Homo sapiens OS9, Protein OS-9 (entries 1 to 222 of 668)

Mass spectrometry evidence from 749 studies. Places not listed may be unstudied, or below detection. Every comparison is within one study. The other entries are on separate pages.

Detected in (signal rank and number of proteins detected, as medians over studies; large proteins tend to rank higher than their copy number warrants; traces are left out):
- NCI-H929 cells  no. 480 of 8500 (1 study)
- KMS-34 cells  no. 380 of 4700 (1 study)
- MCF7 and T47D cells  no. 670 of 7400 (1 study)
- NP/inner annulus fibrosus  no. 260 of 990 (1 study)
- BeWo b30 cells  no. 560 of 4000 (1 study)
- HFFF-TERT fibroblasts (Homo sapiens with human cytomegalovirus)  no. 690 of 5800 (1 study)
- semen  no. 340 of 1300 (2 studies, 180 to 500)
- pleura  no. 720 of 5500 (1 study)
- HFFF2 cells (Homo sapiens with Human betaherpesvirus 5)  no. 850 of 6800 (1 study)
- iPSC-derived cardioids  no. 700 of 4600 (1 study)
- ARPE-19 cells  no. 1000 of 8300 (1 study)
- HFFF-TERT fibroblasts (Homo sapiens with Human betaherpesvirus 5)  no. 920 of 7000 (2 studies, 770 to 1100)
- seminal plasma  no. 320 of 780 (1 study)
- SCaBER cells  no. 840 of 5400 (1 study)
- head and neck squamous cell carcinoma tumor  no. 1100 of 9200 (1 study)
- TT cells  no. 1100 of 8100 (1 study)
- COR-L24 cells  no. 1200 of 8500 (1 study)
- germinal vesicle oocytes  no. 1100 of 6000 (1 study)
- JJN-3 cells  no. 1300 of 8400 (1 study)
- 2-cell embryo  no. 1100 of 6100 (1 study)
- 1BR3-hTERT cells  no. 1300 of 7400 (1 study)
- N/TERT-1 keratinocytes  no. 1200 of 6900 (1 study)
- Hep3B2.1-7 cells  no. 1200 of 6600 (1 study)
- KYSE-270 cells  no. 1500 of 8300 (1 study)
- valve interstitial cells  no. 1500 of 7600 (1 study)
- SF188 cells  no. 880 of 2800 (1 study)
- fibroblasts (Homo sapiens with human cytomegalovirus)  no. 1400 of 6600 (1 study)
- iPSC-derived neural cells  no. 1600 of 8300 (1 study)
- TEX cells  no. 1400 of 6800 (1 study)
- iPSC-derived astrocytes (Homo sapiens with JC polyomavirus)  no. 1500 of 7600 (1 study)
- DKFZ-BT66 cells  no. 1300 of 5700 (1 study)
- HBLAK cells  no. 870 of 2400 (1 study)
- oocytes  no. 780 of 1900 (1 study)
- proximal tubular epithelial cells  no. 1400 of 6400 (1 study)
- tear fluid  no. 940 of 2700 (6 studies, 340 to 1500)
- AMO-1 cells  no. 1100 of 3900 (2 studies, 970 to 1300)
- midbrain organoids  no. 1500 of 6300 (1 study)
- carotid atherosclerotic plaque  no. 1200 of 4400 (1 study)
- fibroblasts (Homo sapiens with Murine respirovirus)  no. 1600 of 7300 (1 study)
- OVCAR-8 cells  no. 1500 of 6300 (2 studies)
- MRC-5 cells (Homo sapiens with Simian adenovirus Y25 with Severe acute respiratory syndrome coronavirus 2)  no. 1400 of 5900 (1 study)
- iPSC-derived retinal pigment epithelium  no. 1600 of 7600 (1 study)
- giant cell tumor of bone cells  no. 1600 of 7000 (1 study)
- soleus muscle  no. 1500 of 5800 (1 study)
- osteoblasts  no. 1600 of 7100 (1 study)
- osteosarcoma cells  no. 1700 of 7100 (1 study)
- liver spheroids  no. 1600 of 5900 (1 study)
- placenta barrier model  no. 1700 of 7000 (1 study)
- T-REx-293 cells  no. 1900 of 8900 (1 study)
- bile duct  no. 1400 of 4600 (1 study)
- BT-549 cells  no. 1700 of 7000 (3 studies, 1200 to 1800)
- DKFZ-BT40 cells  no. 1500 of 5600 (1 study)
- pancreatic islets  no. 1400 of 4700 (3 studies, 1300 to 2800)
- synovial membrane  no. 1700 of 7000 (1 study)
- pancreatic stroma  no. 930 of 2000 (1 study)
- pericytes (Homo sapiens with Severe acute respiratory syndrome coronavirus 2)  no. 1700 of 6500 (1 study)
- monocyte-derived macrophages  no. 1600 of 5700 (7 studies, 1100 to 2900)
- OCI cells  no. 1100 of 2900 (1 study)
- fibroblasts (Homo sapiens with Human betaherpesvirus 5)  no. 1700 of 6900 (1 study)
- OCI-Ly1 cells  no. 1900 of 7900 (1 study)
- bone marrow plasma cells  no. 1500 of 4900 (2 studies, 1400 to 1500)
- pancreatic cancer cells  no. 1300 of 4000 (1 study)
- iPSC-derived neuronal cells  no. 1900 of 7600 (1 study)
- Calu-3 cells  no. 1900 of 7400 (2 studies, 1400 to 2300)
- RC-K8 cells  no. 1900 of 7800 (1 study)
- MRC-5 cells  no. 1700 of 5900 (1 study)
- metastatic pancreatic ductal adenocarcinoma tumor  no. 1800 of 7000 (1 study)
- T47D cells  no. 1400 of 4300 (8 studies, middle half 1300 to 1800)
- LPS141 cells  no. 1800 of 6600 (1 study)
- intestinal organoid monolayers (Homo sapiens with microbial community)  no. 1800 of 6300 (1 study)
- HL-60 cells  no. 1700 of 5800 (2 studies, 1300 to 2100)
- KBM-7 cells  no. 1900 of 7500 (1 study)
- SW1463 cells  no. 2100 of 8600 (1 study)
- iPSC-derived endothelial cells  no. 1800 of 6700 (1 study)
- bronchoalveolar lavage fluid  no. 1500 of 4600 (1 study)
- placental villi (Homo sapiens with Zika virus)  no. 1300 of 3200 (1 study)
- pericytes (Homo sapiens with Human immunodeficiency virus 1 with Severe acute respiratory syndrome coronavirus 2)  no. 1800 of 6500 (1 study)
- A549 cells (Homo sapiens with Simian adenovirus Y25 with Severe acute respiratory syndrome coronavirus 2)  no. 1800 of 6400 (1 study)
- HFFF2 cells  no. 1900 of 6700 (1 study)
- NALM-6 cells  no. 2100 of 8100 (1 study)
- AML cells  no. 1800 of 5800 (2 studies, 1500 to 2000)
- Hs 578T cells  no. 1700 of 5600 (2 studies, 1600 to 1900)
- MCF-7 cells  no. 1700 of 5200 (26 studies, middle half 1500 to 2600)
- A549-hACE2 cells  no. 1900 of 6700 (1 study)
- SGBS preadipocytes  no. 1200 of 2600 (1 study)
- pancreas  no. 1400 of 3600 (6 studies, 1100 to 2900)
- BJ fibroblasts  no. 1200 of 2500 (1 study)
- GP2d cells  no. 1900 of 6200 (1 study)
- NCI-H660 cells  no. 2300 of 9500 (1 study)
- mesangial cells  no. 2000 of 6800 (1 study)
- OVCAR-3 cells  no. 2100 of 7300 (3 studies, 1100 to 3200)
- sperm  no. 1700 of 5000 (3 studies, 680 to 3900)
- Flp-In T-REx 293 cells  no. 2300 of 8300 (1 study)
- VL-17A cells  no. 1900 of 6100 (1 study)
- lung microvascular endothelial cells  no. 1700 of 4600 (1 study)
- HMC3 cells  no. 2200 of 8100 (2 studies, 2200 to 2300)
- RPMI-8226 cells  no. 2000 of 6200 (2 studies, 1400 to 2500)
- Huh7 cells (Homo sapiens with MERS coronavirus)  no. 2100 of 6900 (1 study)
- colon cancer cells  no. 2000 of 6100 (1 study)
- pancreatic duct-like organoids  no. 1800 of 5200 (2 studies, 1400 to 2200)
- T2 cells  no. 1700 of 4700 (1 study)
- SU.86.86 cells  no. 2300 of 7900 (1 study)
- NCI-H1568 cells  no. 2200 of 7200 (1 study)
- PEO1 cells  no. 2000 of 6300 (1 study)
- A549-hACE2 cells (Homo sapiens with Severe acute respiratory syndrome coronavirus 2)  no. 2100 of 6700 (1 study)
- Calu-3 cells (Homo sapiens with Severe acute respiratory syndrome coronavirus 2)  no. 2200 of 7400 (4 studies, 1800 to 2300)
- 3D bone model  no. 1500 of 3300 (1 study)
- pancreatic tumor  no. 2400 of 8200 (2 studies, 2300 to 2400)
- hepatocytes  no. 1700 of 4300 (6 studies, 1500 to 2200)
- AGS cells  no. 1900 of 5300 (3 studies, 1500 to 3500)
- intestinal epithelial cell monolayers  no. 1900 of 5500 (1 study)
- brainstem organoids  no. 1500 of 3000 (1 study)
- interventricular septum  no. 2000 of 5400 (1 study)
- HLE-B3 cells  no. 1800 of 4600 (1 study)
- cultured adipocytes  no. 2100 of 6000 (1 study)
- D283 Med cells  no. 2600 of 9600 (1 study)
- HepG2 cells  no. 2100 of 6200 (19 studies, middle half 1800 to 2400)
- sputum  no. 1200 of 1800 (1 study)
- Huh7 cells (Homo sapiens with Severe acute respiratory syndrome coronavirus 2)  no. 2400 of 7600 (1 study)
- bladder cancer cell lines  no. 1900 of 4900 (1 study)
- colon organoids  no. 2400 of 7500 (1 study)
- gastric cancer cell lines  no. 2400 of 7500 (1 study)
- OV231 cells  no. 2300 of 7200 (1 study)
- astrocytes (Homo sapiens with Human immunodeficiency virus 1 with Severe acute respiratory syndrome coronavirus 2)  no. 2100 of 5600 (1 study)
- pericytes  no. 2200 of 6500 (1 study)
- fibroblasts  no. 2300 of 7000 (4 studies, 1600 to 2900)
- Ishikawa cells  no. 2000 of 5400 (2 studies, 1800 to 2200)
- glioblastoma cells  no. 2300 of 6800 (4 studies, 1500 to 3200)
- Mono-Mac-6 cells  no. 2100 of 6000 (1 study)
- astrocytes (Homo sapiens with Severe acute respiratory syndrome coronavirus 2)  no. 2100 of 5600 (1 study)
- blastocyst  no. 2100 of 5800 (1 study)
- LNCaP cells  no. 2200 of 6300 (5 studies, 1700 to 3200)
- Huh7 cells (Homo sapiens with SARS coronavirus)  no. 2300 of 6500 (1 study)
- kidney tubular epithelial cells  no. 2700 of 9200 (1 study)
- SUM159PT cells  no. 2300 of 6800 (2 studies, 2100 to 2600)
- LNCaP AI cells  no. 2300 of 6700 (1 study)
- lentoid bodies  no. 2700 of 8700 (1 study)
- K029A cells  no. 2300 of 6600 (1 study)
- pancreatic neuroendocrine neoplasm  no. 2400 of 7000 (1 study)
- cardiac organoids  no. 2100 of 5100 (2 studies, 1700 to 2400)
- bone marrow mesenchymal stem cells  no. 2100 of 5500 (2 studies, 1600 to 2700)
- EBC-1 cells  no. 2000 of 5000 (2 studies, 1300 to 2800)
- MM.1S cells  no. 2200 of 5600 (8 studies, middle half 1400 to 2600)
- MM6 cells  no. 2200 of 5900 (1 study)
- cerebral organoids  no. 2400 of 6800 (5 studies, 1900 to 4400)
- A549-ACE2 cells  no. 2200 of 6000 (2 studies, 2000 to 2500)
- PC-3 cells  no. 2400 of 6600 (8 studies, middle half 2100 to 2600)
- C3A cells  no. 1700 of 3400 (1 study)
- placental villi  no. 1600 of 3200 (1 study)
- patient-derived tumoroids  no. 2400 of 6600 (1 study)
- THP-1 cells  no. 2100 of 5100 (15 studies, middle half 1600 to 2800)
- AsPC-1 cells  no. 2400 of 6700 (1 study)
- OMM2.3 cells  no. 1700 of 3300 (1 study)
- PLB-985 cells  no. 2200 of 5900 (1 study)
- HPAC cells  no. 2300 of 6100 (1 study)
- GAMG cells  no. 2500 of 7000 (2 studies, 2000 to 2900)
- granulosa cells  no. 1900 of 4000 (4 studies, 1600 to 2300)
- SNU-423 cells  no. 2400 of 6600 (1 study)
- ovarian clear cell carcinoma cells  no. 2300 of 6100 (1 study)
- U-87 MG cells  no. 2600 of 7900 (2 studies, 2400 to 2800)
- colorectal cancer organoids  no. 2400 of 6200 (1 study)
- astrocytes  no. 2200 of 5600 (1 study)
- exocrine pancreas  no. 2300 of 5800 (2 studies, 2200 to 2400)
- primary hepatocytes  no. 2200 of 5400 (2 studies, 1100 to 3300)
- OMM2.5 cells  no. 1700 of 3400 (1 study)
- cancer-associated fibroblasts  no. 2500 of 6700 (2 studies, 2000 to 2900)
- hepatocyte spheroids  no. 1800 of 3400 (2 studies, 1500 to 2000)
- A-498 cells  no. 2600 of 7400 (1 study)
- EA.hy926 cells  no. 2700 of 7900 (2 studies, 1500 to 3900)
- bone marrow stromal stem cells  no. 1900 of 3700 (1 study)
- RH36 cells  no. 2000 of 4300 (1 study)
- LP-1 cells  no. 2800 of 8100 (1 study)
- MelJuSo cells  no. 2500 of 6700 (1 study)
- hepatic stellate cells  no. 2500 of 6400 (1 study)
- HFF-1 cells (Homo sapiens with Human betaherpesvirus 5)  no. 2200 of 5100 (1 study)
- exocrine pancreas parenchyma  no. 1500 of 2500 (1 study)
- Huh7 cells  no. 2700 of 7500 (8 studies, middle half 2300 to 3000)
- monocyte-derived mature dendritic cells (Homo sapiens with Human alphaherpesvirus 1)  no. 1900 of 3900 (1 study)
- Caco-2 cells  no. 2400 of 5800 (2 studies, 2000 to 2800)
- organotypic epidermis  no. 2600 of 6700 (1 study)
- 1321N1 cells  no. 3300 of 11000 (1 study)
- bronchial epithelial cells (Homo sapiens with Severe acute respiratory syndrome coronavirus 2)  no. 2300 of 5400 (1 study)
- OECM-1 cells  no. 2600 of 6700 (1 study)
- Ramos cells  no. 2300 of 5500 (4 studies, 2000 to 2900)
- anterior lens capsule  no. 2300 of 5500 (1 study)
- stratum corneum  no. 1900 of 3500 (1 study)
- liver  no. 2200 of 4900 (15 studies, middle half 2000 to 2700)
- NCI-H1975 cells  no. 2800 of 7900 (1 study)
- bronchial epithelial cells  no. 2300 of 5500 (1 study)
- foreskin fibroblasts  no. 2700 of 7200 (1 study)
- skin tumor  no. 2600 of 6500 (1 study)
- MEL202 R625G-DEG cells  no. 2800 of 7900 (1 study)
- Mast97 cells  no. 3000 of 8700 (1 study)
- colon goblet cells  no. 2600 of 6800 (1 study)
- A549-ACE2 cells (Homo sapiens with Severe acute respiratory syndrome-related coronavirus)  no. 2400 of 5700 (1 study)
- H1975 cells  no. 1800 of 3000 (1 study)
- MUTZ-3 cells  no. 2100 of 4200 (1 study)
- monocytes  no. 1900 of 3400 (2 studies, 1100 to 2700)
- thoracic aorta  no. 2700 of 6800 (1 study)
- cholangiocytes  no. 2800 of 7500 (1 study)
- Caco-2 cells (Homo sapiens with Severe acute respiratory syndrome coronavirus 2)  no. 2600 of 6300 (2 studies, 2000 to 3100)
- DAOY cells  no. 2700 of 7000 (1 study)
- BLM cells  no. 2900 of 7700 (1 study)
- enteroids  no. 2600 of 6300 (1 study)
- urothelial cells (Homo sapiens with BK polyomavirus)  no. 2900 of 7500 (1 study)
- OCI-AML2 cells  no. 2600 of 6100 (1 study)
- LM2 cells  no. 2800 of 7400 (1 study)
- synovial fibroblasts  no. 2600 of 6000 (1 study)
- MDA-MB-231 cells  no. 2600 of 5900 (19 studies, middle half 2100 to 3400)
- iPSC-derived cardiomyocytes  no. 3100 of 8800 (2 studies, 3000 to 3200)
- neural stem cells  no. 3100 of 8400 (2 studies, 2200 to 3900)
- HT-1080 cells  no. 3100 of 8500 (2 studies)
- mesenchymal stem cells  no. 2800 of 6900 (2 studies, 1900 to 3700)
- MOLM-13 cells  no. 2600 of 5800 (3 studies, 2500 to 4000)
- skin  no. 2200 of 4400 (2 studies, 2100 to 2400)
- SK-MEL-147 cells  no. 3000 of 8000 (1 study)
- A673 cells  no. 2600 of 5900 (2 studies, 1100 to 4100)
- urothelial tumor cells  no. 2100 of 3700 (1 study)
- cervical squamous cell carcinoma cells  no. 2700 of 6300 (1 study)
- urothelial cells  no. 2900 of 7500 (1 study)
- RKO cells  no. 2800 of 7000 (5 studies, 2600 to 4100)
- A549-ACE2 cells (Homo sapiens with Severe acute respiratory syndrome coronavirus 2)  no. 2600 of 6000 (2 studies, 2400 to 2900)